paaG Phenylacetate-CoA oxygenase, PaaG subunit, Acinetobacter baumannii

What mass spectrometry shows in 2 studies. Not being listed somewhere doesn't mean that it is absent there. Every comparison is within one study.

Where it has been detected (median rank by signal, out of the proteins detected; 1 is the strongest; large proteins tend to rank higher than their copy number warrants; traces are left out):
* cultured cells [#590 of 2300 (1 study)]

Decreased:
* xanthocillin X vs DMSO [Acinetobacter baumannii ATCC 19606 cells]: 1.6-fold (n=4)
* surA skp degP triple knockout vs wild type [whole-cell lysates of Acinetobacter baumannii AB5075 grown in LB]: quantified only in wild type (n=3)